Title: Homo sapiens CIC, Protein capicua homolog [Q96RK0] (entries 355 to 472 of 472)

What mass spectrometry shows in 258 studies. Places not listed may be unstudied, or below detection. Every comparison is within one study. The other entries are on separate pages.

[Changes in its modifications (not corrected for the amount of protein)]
  S1855 phosphorylation (Q96RK0): human skin-derived mast cells cultured from skin | SCF (8 min) vs untreated | quantified only in SCF 8 min (n=3)
  S1855 phosphorylation (Q96RK0): human skin-derived mast cells cultured from skin | SCF (30 min) vs untreated | quantified only in SCF 30 min (n=3)
  S1855 phosphorylation (Q96RK0): human skin-derived mast cells cultured from foreskin tissue | SCF (8 min) vs untreated | quantified only in SCF 8 min (n=3)
  S1855 phosphorylation (Q96RK0): human skin-derived mast cells cultured from foreskin tissue | SCF (30 min) vs untreated | quantified only in SCF 30 min (n=3)
  S1859 phosphorylation (Q96RK0): human ML-1 cells | 10% serum (10 min) vs untreated | 25x higher (n=4)
  S2154 phosphorylation (Q96RK0): human NCI-H358 lung cancer cells | MRTX1257 (24 h) vs DMSO | 1.3x higher (n=4)
  S2203 phosphorylation (Q96RK0): human cardiac myocytes (HCM) in culture | 10% serum (10 min) vs untreated | 2.7x higher (n=4)
  S2203 phosphorylation (Q96RK0): human DLD-1 cells | 10% serum (10 min) vs untreated | 2.9x higher (n=4)
  S2203 phosphorylation (Q96RK0): human ML-1 cells | 10% serum (10 min) vs untreated | 2.8x higher (n=4)
  S2203 phosphorylation (Q96RK0): human skin-derived mast cells cultured from skin | SCF (8 min) vs untreated | 2.5x higher (n=3)
  S2203 phosphorylation (Q96RK0): human skin-derived mast cells cultured from foreskin tissue | SCF (8 min) vs untreated | 2.5x higher (n=3)
  S2253 phosphorylation (Q96RK0): human RPE1 epithelial cells | DYRK1B-SFB overexpression (doxycycline, 36 h) vs DYRK1B control line | 2.8x higher (n=2)
  S227 phosphorylation (Q96RK0): human OVCAR5 ovarian cancer cells | cisplatin for 24 h vs untreated, V5-CT45 cells | quantified only in CT45 untreated (n=4)
  S227 phosphorylation (Q96RK0): human skin-derived mast cells cultured from skin | SCF (8 min) vs untreated | quantified only in SCF 8 min (n=3)
  S227 phosphorylation (Q96RK0): human skin-derived mast cells cultured from skin | SCF (30 min) vs untreated | quantified only in SCF 30 min (n=3)
  S227 phosphorylation (Q96RK0): human skin-derived mast cells cultured from foreskin tissue | SCF (8 min) vs untreated | quantified only in SCF 8 min (n=3)
  S227 phosphorylation (Q96RK0): human skin-derived mast cells cultured from foreskin tissue | SCF (30 min) vs untreated | quantified only in SCF 30 min (n=3)
  S2282 phosphorylation (Q96RK0): human 59M ovarian cancer cells | CT45 siRNA vs control siRNA, carboplatin | 1.9x lower (n=4)
  S2282 phosphorylation (Q96RK0): human A549-ACE2 cells | SARS-CoV-2 infection (24 h) vs mock | 3.6x lower (n=3)
  S2282 phosphorylation (Q96RK0): human HEL erythroleukemia cells carrying JAK2 V617F | YBX1 shRNA knockdown vs non-targeting shRNA | 4.2x lower (n=4)
  S2282 phosphorylation (Q96RK0): human retinal pigment epithelial cells | USP7 inhibitor (2 h) vs untreated | 1.3x higher (n=3)
  S2282 phosphorylation (Q96RK0): human skin-derived mast cells cultured from skin | SCF (8 min) vs untreated | 3.3x higher (n=3)
  S2282 phosphorylation (Q96RK0): human U251 glioblastoma cells | 10 µM L41 (72 h) vs untreated | 1.8x higher (n=4)
  S2291 phosphorylation (Q96RK0): human 59M ovarian cancer cells | CT45 siRNA vs control siRNA, carboplatin | 1.9x lower (n=4)
  S2291 phosphorylation (Q96RK0): human NCI-H358 lung cancer cells | MRTX1257 (24 h) vs DMSO | 2.1x higher (n=4)
  S2291 phosphorylation (Q96RK0): human NCI-H358 lung cancer cells | MRTX1257 (72 h) vs DMSO | 1.5x higher (n=4)
  S2291 phosphorylation (Q96RK0): human HaCaT cells | 10% serum (10 min) vs untreated | 2.8x higher (n=4)
  S2291 phosphorylation (Q96RK0): human HEL erythroleukemia cells carrying JAK2 V617F | YBX1 shRNA knockdown vs non-targeting shRNA | 4x lower (n=4)
  S2291 phosphorylation (Q96RK0): human retinal pigment epithelial cells | USP7 inhibitor (2 h) vs untreated | 1.3x higher (n=3)
  S2291 phosphorylation (Q96RK0): human RPE-1 retinal pigment epithelial cells | kinase-dead DYRK1A(K188R)-SFB vs wild-type DYRK1A-SFB overexpression | 1.6x lower (n=4)
  S2291 phosphorylation (Q96RK0): human SW837 colorectal cancer cells | MRTX1257 (24 h) vs DMSO | 1.9x higher (n=4)
  S2291 phosphorylation (Q96RK0): human WM239a melanoma cells stably transfected with empty vector | 100 nM trametinib (2 h) vs DMSO | 4.5x higher (n=4)
  S2298 phosphorylation (Q96RK0): human ML-1 cells | 10% serum (10 min) vs untreated | 46x higher (n=4)
  S2306 phosphorylation (Q96RK0): human BL-2 Burkitt lymphoma cells | 30 min anti-IgM stimulation vs unstimulated, both with DMSO solvent | 2.1x higher (n=2)
  S2306 phosphorylation (Q96RK0): human skin-derived mast cells cultured from skin | SCF (8 min) vs untreated | 3.1x higher (n=3)
  S2306 phosphorylation (Q96RK0): human skin-derived mast cells cultured from skin | SCF (30 min) vs untreated | 4x higher (n=3)
  S2306 phosphorylation (Q96RK0): human skin-derived mast cells cultured from foreskin tissue | SCF (8 min) vs untreated | 3.1x higher (n=3)
  S2306 phosphorylation (Q96RK0): human skin-derived mast cells cultured from foreskin tissue | SCF (30 min) vs untreated | 4x higher (n=3)
  S2311 phosphorylation (Q96RK0): human BL-2 Burkitt lymphoma cells | 30 min anti-IgM stimulation vs unstimulated, both with DMSO solvent | 2.1x higher (n=2)
  S2311 phosphorylation (Q96RK0): human Jurkat T cells | activation for 15 min vs unstimulated | 1.8x higher (n=3)
  S2311 phosphorylation (Q96RK0): human Jurkat T cells | activation for 6 h vs unstimulated | 1.8x higher (n=3)
  S2311 phosphorylation (Q96RK0): human OVCAR5 ovarian cancer cells | cisplatin for 24 h vs untreated, V5-CT45 cells | quantified only in CT45 cisplatin 24h (n=4)
  S2311 phosphorylation (Q96RK0): human PANC-1 pancreatic carcinoma cells | vvDD-IL2 vaccinia virus infection vs mock | 1.5x higher (n=4)
  S2318 phosphorylation (Q96RK0): human A549-ACE2 cells | SARS-CoV-2 infection (24 h) vs mock | 3.9x lower (n=3)
  S2318 phosphorylation (Q96RK0): human BL-2 Burkitt lymphoma cells | 30 min anti-IgM stimulation vs unstimulated, both with DMSO solvent | 1.7x lower (n=2)
  S2318 phosphorylation (Q96RK0): human BT-474 cells | 10% serum (10 min) vs untreated | 17x lower (n=4)
  S2318 phosphorylation (Q96RK0): human DLD-1 cells | 10% serum (10 min) vs untreated | 24x lower (n=4)
  S2318 phosphorylation (Q96RK0): human HaCaT cells | 10% serum (10 min) vs untreated | 68x lower (n=4)
  S2318 phosphorylation (Q96RK0): human HepG2 cells | 10% serum (10 min) vs untreated | 230x lower (n=4)
  S2318 phosphorylation (Q96RK0): human ML-1 cells | 10% serum (10 min) vs untreated | 18x lower (n=4)
  S2330 and/or S2331 and/or T2335 phosphorylation (Q96RK0): human BL-2 Burkitt lymphoma cells | 30 min anti-IgM stimulation vs unstimulated, both with DMSO solvent | 2.4x higher (n=2)
  S301 phosphorylation (Q96RK0): differentiated human SGBS adipocytes at day 12 | 2 µM rosiglitazone vs solvent control | 5.4x higher (n=4)
  S301 phosphorylation (Q96RK0): human skin-derived mast cells cultured from skin | SCF (8 min) vs untreated | 2x lower (n=3)
  S301 phosphorylation (Q96RK0): human skin-derived mast cells cultured from skin | SCF (30 min) vs untreated | 1.9x lower (n=3)
  S301 phosphorylation (Q96RK0): human skin-derived mast cells cultured from foreskin tissue | SCF (8 min) vs untreated | 2x lower (n=3)
  S301 phosphorylation (Q96RK0): human skin-derived mast cells cultured from foreskin tissue | SCF (30 min) vs untreated | 1.9x lower (n=3)
  S423 phosphorylation (Q96RK0): human skin-derived mast cells cultured from skin | SCF (8 min) vs untreated | 4.8x higher (n=3)
  S423 phosphorylation (Q96RK0): human skin-derived mast cells cultured from skin | SCF (30 min) vs untreated | 5.3x higher (n=3)
  S423 phosphorylation (Q96RK0): human skin-derived mast cells cultured from foreskin tissue | SCF (8 min) vs untreated | 4.8x higher (n=3)
  S423 phosphorylation (Q96RK0): human skin-derived mast cells cultured from foreskin tissue | SCF (30 min) vs untreated | 5.3x higher (n=3)
  S456 phosphorylation (Q96RK0): human skin-derived mast cells cultured from skin | SCF (8 min) vs untreated | quantified only in SCF 8 min (n=3)
  S456 phosphorylation (Q96RK0): human skin-derived mast cells cultured from skin | SCF (30 min) vs untreated | quantified only in SCF 30 min (n=3)
  S456 phosphorylation (Q96RK0): human skin-derived mast cells cultured from foreskin tissue | SCF (8 min) vs untreated | quantified only in SCF 8 min (n=3)
  S456 phosphorylation (Q96RK0): human skin-derived mast cells cultured from foreskin tissue | SCF (30 min) vs untreated | quantified only in SCF 30 min (n=3)
  S459 phosphorylation (Q96RK0): human skin-derived mast cells cultured from skin | SCF (30 min) vs untreated | quantified only in SCF 30 min (n=3)
  S459 phosphorylation (Q96RK0): human skin-derived mast cells cultured from foreskin tissue | SCF (30 min) vs untreated | quantified only in SCF 30 min (n=3)
  S555 phosphorylation (Q96RK0): human skin-derived mast cells cultured from skin | SCF (8 min) vs untreated | quantified only in SCF 8 min (n=3)
  S555 phosphorylation (Q96RK0): human skin-derived mast cells cultured from skin | SCF (30 min) vs untreated | quantified only in SCF 30 min (n=3)
  S555 phosphorylation (Q96RK0): human skin-derived mast cells cultured from foreskin tissue | SCF (8 min) vs untreated | quantified only in SCF 8 min (n=3)
  S555 phosphorylation (Q96RK0): human skin-derived mast cells cultured from foreskin tissue | SCF (30 min) vs untreated | quantified only in SCF 30 min (n=3)
  S645 phosphorylation (Q96RK0): human skin-derived mast cells cultured from skin | SCF (8 min) vs untreated | 6.2x higher (n=3)
  S645 phosphorylation (Q96RK0): human skin-derived mast cells cultured from skin | SCF (30 min) vs untreated | 8.2x higher (n=3)
  S645 phosphorylation (Q96RK0): human skin-derived mast cells cultured from foreskin tissue | SCF (8 min) vs untreated | 6.2x higher (n=3)
  S645 phosphorylation (Q96RK0): human skin-derived mast cells cultured from foreskin tissue | SCF (30 min) vs untreated | 8.2x higher (n=3)
  S664 phosphorylation (Q96RK0): human 59M ovarian cancer cells | CT45 siRNA vs control siRNA, carboplatin | 2.3x lower (n=4)
  S664 phosphorylation (Q96RK0): human PANC-1 pancreatic carcinoma cells | vvDD-IL2 vaccinia virus infection vs mock | 1.6x lower (n=4)
  S664 phosphorylation (Q96RK0): human RPE-1 retinal pigment epithelial cells | DYRK1A(WT)-SFB overexpression vs parental | 1.4x lower (n=4)
  S664 phosphorylation (Q96RK0): human RPE-1 retinal pigment epithelial cells | kinase-dead DYRK1A(K188R)-SFB vs wild-type DYRK1A-SFB overexpression | 1.5x higher (n=4)
  S664 phosphorylation (Q96RK0): human skin-derived mast cells cultured from skin | SCF (30 min) vs untreated | 1.6x higher (n=3)
  S664 phosphorylation (Q96RK0): human skin-derived mast cells cultured from foreskin tissue | SCF (30 min) vs untreated | 1.6x higher (n=3)
  S664 phosphorylation (Q96RK0): human pluripotent stem cells differentiating into cerebral organoids | 4 days vs 0 min of differentiation | 2x lower (n=4)
  S664 phosphorylation (Q96RK0): human pluripotent stem cells differentiating into cerebral organoids | 8 days vs 0 min of differentiation | 1.9x lower (n=4)
  S666 phosphorylation (Q96RK0): human OVCAR5 ovarian cancer cells | cisplatin for 24 h vs untreated, V5 control cells | 4.3x higher (n=4)
  S768 phosphorylation (Q96RK0): human RPE-1 retinal pigment epithelial cells | DYRK1A(WT)-SFB overexpression vs parental | 1.8x higher (n=4)
  S768 phosphorylation (Q96RK0): human RPE-1 retinal pigment epithelial cells | kinase-dead DYRK1A(K188R)-SFB vs wild-type DYRK1A-SFB overexpression | 1.6x lower (n=4)
  S768 phosphorylation (Q96RK0): human pluripotent stem cells differentiating into cerebral organoids | 4 days vs 0 min of differentiation | 1.3x lower (n=4)
  S776 and/or S780 phosphorylation (Q96RK0): human 59M ovarian cancer cells | CT45 siRNA vs control siRNA, untreated | 2x lower (n=4)
  S776 and/or S780 phosphorylation (Q96RK0): human 59M ovarian cancer cells | CT45 siRNA vs control siRNA, carboplatin | 2.1x lower (n=4)
  S776 and/or S780 phosphorylation (Q96RK0): FACS-sorted erythroid cells from in vitro differentiation of human CD34+ hematopoietic stem and progenitor cells | orthochromatic stage vs polychromatophilic stage | 1.9x higher (n=4)
  S776 and/or S780 phosphorylation (Q96RK0): human SH-SY5Y neuroblastoma cells, serum-starved for 4 h | insulin (10 nM, 15 min) vs unstimulated | 3.7x lower (n=5)
  S776 and/or S780 phosphorylation (Q96RK0): human SH-SY5Y neuroblastoma cells, serum-starved for 4 h | IGF-1 (10 nM, 15 min) vs unstimulated | 3.1x lower (n=6)
  S776 and/or S780 phosphorylation (Q96RK0): human SH-SY5Y neuroblastoma cells, serum-starved for 4 h | 1Ins analog (10 nM, 15 min) vs unstimulated | 3.2x lower (n=6)
  S780 phosphorylation (Q96RK0): human U251 glioblastoma cells | 10 µM ALGERNON (72 h) vs untreated | 7.1x lower (n=4)
  T1080 phosphorylation (Q96RK0): human RPE1 epithelial cells | DYRK1B-SFB overexpression (doxycycline, 36 h) vs DYRK1B control line | 1.5x higher (n=2)
  T1344 phosphorylation (Q96RK0): human retinal pigment epithelial cells | USP7 inhibitor (2 h) vs untreated | 1.3x lower (n=3)
  T1344 phosphorylation (Q96RK0): human retinal pigment epithelial cells | USP7 inhibitor (4 h) vs untreated | 1.5x lower (n=2)
  T1344 phosphorylation (Q96RK0): human retinal pigment epithelial cells | okadaic acid vs untreated | 2.7x lower (n=3)
  T1492 phosphorylation (Q96RK0): human BL-2 Burkitt lymphoma cells | 30 min anti-IgM stimulation vs unstimulated, both with DMSO solvent | 1.4x lower (n=2)
  T1492 phosphorylation (Q96RK0): human cardiac myocytes (HCM) in culture | 10% serum (10 min) vs untreated | 120x higher (n=4)
  T1492 phosphorylation (Q96RK0): human NCI-H358 lung cancer cells | MRTX1257 (24 h) vs DMSO | 1.5x lower (n=4)
  T1492 phosphorylation (Q96RK0): human ML-1 cells | 10% serum (10 min) vs untreated | 4.6x higher (n=4)
  T1492 phosphorylation (Q96RK0): human pluripotent stem cells differentiating into cerebral organoids | 8 days vs 0 min of differentiation | 1.7x lower (n=4)
  T1492 phosphorylation (Q96RK0): human U251 glioblastoma cells | 10 µM ALGERNON (72 h) vs untreated | 2.2x higher (n=4)
  T1613 phosphorylation (Q96RK0): human RPE-1 retinal pigment epithelial cells | DYRK1A(WT)-SFB overexpression vs parental | 1.9x higher (n=4)
  T1613 phosphorylation (Q96RK0): human RPE-1 retinal pigment epithelial cells | kinase-dead DYRK1A(K188R)-SFB vs wild-type DYRK1A-SFB overexpression | 1.7x lower (n=4)
  T2058 phosphorylation (Q96RK0): human ML-1 cells | 10% serum (10 min) vs untreated | 110x higher (n=4)
  T2200 phosphorylation (Q96RK0): human RPE-1 retinal pigment epithelial cells | kinase-dead DYRK1A(K188R)-SFB vs wild-type DYRK1A-SFB overexpression | 1.3x higher (n=4)
  T2227 phosphorylation (Q96RK0): human MIA PaCa-2 pancreatic cancer cells | MRTX1257 (24 h) vs DMSO | 1.7x lower (n=4)
  T2227 phosphorylation (Q96RK0): human retinal pigment epithelial cells | USP7 inhibitor (4 h) vs untreated | 1.3x lower (n=2)
  T2227 phosphorylation (Q96RK0): human RPE-1 retinal pigment epithelial cells | DYRK1A(WT)-SFB overexpression vs parental | 1.8x lower (n=4)
  T2227 phosphorylation (Q96RK0): human RPE-1 retinal pigment epithelial cells | kinase-dead DYRK1A(K188R)-SFB vs wild-type DYRK1A-SFB overexpression | 1.6x higher (n=4)
  T2290 phosphorylation (Q96RK0): human OVCAR-8 ovarian cancer cells | brigatinib (2.5 µM, 24 h) vs untreated | 1.6x higher (n=3)
  T2317 phosphorylation (Q96RK0): human skin-derived mast cells cultured from skin | SCF (8 min) vs untreated | quantified only in SCF 8 min (n=3)
  T2317 phosphorylation (Q96RK0): human skin-derived mast cells cultured from foreskin tissue | SCF (8 min) vs untreated | quantified only in SCF 8 min (n=3)
  T472 phosphorylation (Q96RK0): human RPE-1 retinal pigment epithelial cells | DYRK1A(WT)-SFB overexpression vs parental | 2.3x higher (n=4)
  T472 phosphorylation (Q96RK0): human RPE-1 retinal pigment epithelial cells | kinase-dead DYRK1A(K188R)-SFB vs wild-type DYRK1A-SFB overexpression | 1.9x lower (n=4)
  T674 phosphorylation (Q96RK0): human RPE-1 retinal pigment epithelial cells | DYRK1A(WT)-SFB overexpression vs parental | 2.1x higher (n=4)
  T674 phosphorylation (Q96RK0): human RPE-1 retinal pigment epithelial cells | kinase-dead DYRK1A(K188R)-SFB vs wild-type DYRK1A-SFB overexpression | 1.3x lower (n=4)